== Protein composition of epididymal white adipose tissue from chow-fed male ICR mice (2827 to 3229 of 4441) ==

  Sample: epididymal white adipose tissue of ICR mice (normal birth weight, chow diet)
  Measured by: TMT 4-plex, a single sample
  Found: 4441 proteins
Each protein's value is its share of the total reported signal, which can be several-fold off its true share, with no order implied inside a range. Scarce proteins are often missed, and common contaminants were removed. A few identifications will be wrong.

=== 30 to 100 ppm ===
  Abcc1
  Acaa1b
  Accs
  Acrbp
  Acsl5
  Actl6a/Actl6b
  Adissp
  Adprs
  Afmid
  Ahcyl1
  Aif1
  Aimp2
  Akap8
  Akap9
  Alcam
  Ambp
  Amdhd2
  Anapc2
  Ank3
  Antxr2
  Ap1s2/Ap1s1
  Arap1
  Arfip2
  Arhgap18
  Arih1
  Aspscr1
  Atg16l1
  Atp5mg
  Atpaf2
  Baiap2
  Bdh2
  Bst2
  C1qa
  C1qtnf9
  Cab39l
  Capn5
  Cask
  Cbl
  Cbr4
  Cbx1
  Ccdc25
  Ccdc88b
  Cd38
  Cdc42ep4
  Cdc5l
  Cdh13
  Cdh5
  Celf2
  Cers2
  Ces1e
  Ces2c
  Cfap36
  Chmp1a
  Chmp7
  Cisd3
  Clcc1
  Cldn3
  Clec16a
  Clptm1l
  Cnot1
  Coa3
  Cog3
  Commd3
  Coq8b
  Cpox
  Cpsf7
  Creg1
  Crtap
  Csrp2
  Cstf2/Cstf2t
  Ctbp1
  Ctps1
  Ctsf
  Cutc
  Cyp27a1
  Cyria
  Dab2ip
  Dars2
  Dbil5
  Dctpp1
  Ddx21
  Dera
  Dglucy
  Dhrsx
  Dkc1
  Dnajc1
  Dnajc19
  Dnajc25
  Dnase2
  Dock11
  Dock2
  Dpp8
  Dsg2
  Ear2
  Ears2
  Eddm13
  Eef1e1
  Eftud2
  Eif1ax
  Eif4e3
  Eif5b
  Elac2
  Elp3
  Enoph1
  Enpep
  F13b
  F2
  Fabp3
  Fahd1
  Fam98a
  Fbxo22
  Fbxo6
  Fcho2
  Fen1
  Fgf2
  Fhl3
  Fis1
  Fmo5
  Frg1
  Fry
  Gab1
  Galnt7
  Gas7
  Gatad2a
  Gba2
  Ggh
  Glb1l3
  Glipr2
  Gnai1
  Gnaz
  Gnmt
  Gnpnat1
  Golga4
  Golm1
  Gorasp1
  Gpaa1
  Gpt2
  Gpx7
  Gulp1
  Haao
  Hars2
  Hccs
  Herc4
  Homer3
  Hsd17b8
  Hspa14
  Hykk
  Ifi204
  Iigp1
  Impa2
  Inpp5f
  Irak3
  Itgb5
  Itpr3
  Izumo1
  Jph2/Jph3
  Katnal2/Afg2a
  Kgd4
  Khk
  Kif1b/Kif1a
  Klhdc7a
  Klkb1
  Kras
  Lamp2
  Lamtor2
  Larp1
  Las1l
  Lemd2
  Lgals9
  Lhfpl2
  Lipt2
  Lman2l
  Lrrfip2
  Lsm12
  Lsm14a
  Lxn
  Lyz2/Lyz1
  Map4k4/Mink1/Tnik
  Map7
  Mat1a
  Mettl9
  Mfsd1
  Mindy1
  Mmgt1
  Mrpl15
  Mrpl19
  Mrps26
  Mrps31
  Mrps9
  Mrrf
  Msh6
  Mthfs
  Mtm1
  Mtmr2
  Mtrex
  Mup18/Mup6/Mup11
  Naa10
  Naa35
  Naprt
  Nckap1l
  Ndufa3
  Necap1
  Nelfb
  Nf1
  Nf2
  Nfia
  Nfu1
  Ngp
  Nhlrc2
  Nlrx1
  Nras
  Nudcd3
  Nup210
  Nup37
  Ovch2
  P18528 (Ig heavy chain V region 6.96)
  Pacsin3
  Pald1
  Pals1
  Pals2
  Pam
  Pam16
  Pank3/Pank1
  Parp9
  Parvb
  Pdcl
  Pdk3
  Pdk4
  Pebp4
  Pex11a
  Pf4
  Pfdn5
  Pfkfb1
  Pgghg
  Phkb
  Pigk
  Pin4
  Pithd1
  Pla2g4a
  Plekha3
  Pnkp
  Pnpt1
  Polr2h
  Ppox
  Ppp1r21
  Prp4k
  Pxmp4
  Q9CYI0 (Protein Njmu-R1)
  Rab22a
  Rab31
  Rab34
  Rabepk
  Rabgef1
  Rabggta
  Rbm25
  Rcbtb2
  Rdh13
  Rela
  Retreg2
  Rfk
  Rgs10
  Rnmt
  Ropn1
  Rpa1
  Rpa2
  Rpl29
  Rpl35
  Rpl36
  Rprd1b
  Rps20
  Rps21
  Rrm1
  Rtn4ip1
  Rusf1
  Sar1a
  Sat2
  Sbspon
  Sec62
  Sephs1
  Serhl
  Serpina3g/Serpina3f
  Sf3b4
  Sf3b5
  Sfrp1
  Sfxn5
  Sigmar1
  Sil1
  Slit3
  Smarcd2
  Smoc1
  Smpdl3a
  Snrpg
  Snu13
  Snw1
  Snx15
  Spaca5
  Spart
  Spon1
  Srgap2
  Ssr3
  Stag1
  Stam
  Stat5b
  Stk3
  Stx2
  Stx6
  Stxbp1
  Sult1c2
  Sumo1
  Supv3l1
  Tapbpl
  Tatdn1
  Tbc1d1
  Tbc1d15
  Tenm4
  Tial1
  Timm17b
  Timm23
  Tmem192
  Tmem214
  Tmem30a
  Tmem33
  Tmem65
  Tmlhe
  Trappc2l
  Trim47
  Trip12
  Tubb3
  Tubg1/Tubg2
  Tvp23b
  Ubac1
  Ube2j1
  Ube4a
  Ubr1
  Uqcr10
  Use1
  Usp24
  Usp8
  Vil1
  Vps28
  Vps51
  Vwf
  Washc5
  Wbp2
  Wdr37
  Wdr48
  Wdr5
  Wdr82
  Wdr91
  Xpnpep3
  Xrn2
  Ybx3
  Zc3h13

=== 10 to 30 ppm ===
  Arpin
  Cd209b
  Clip2
  Clmn
  Cmtm4
  Cnot6
  Cog6
  Commd8
  Coro2a
  Cox7a2
  Crp
  Csnk1d/Csnk1e
  Cuedc1/Dedd
  D2hgdh
  D3Ertd751e
  Dap3
  Dcaf8
  Dhx29
  Dnajc24
  Dpp4
  Ehbp1l1
  Elmo2
  Ercc5
  Git2
  Gns
  Inpp5d
  Irf2bpl
  Irf3
  Itpk1
  Macrod1
  Morf4l2
  Mrps35
  Myl6b
  Ndrg3
  Nectin2
  Nutf2
  Otud6b
  Pcbp3
  Ppp4r1
  Rab27b
  Rnase10
  Siae
  Slfn5
  Ssrp1
  Teddm1a
  Tspan14
  Txnl4a
  Ubxn7
  Vps11
  Wdfy1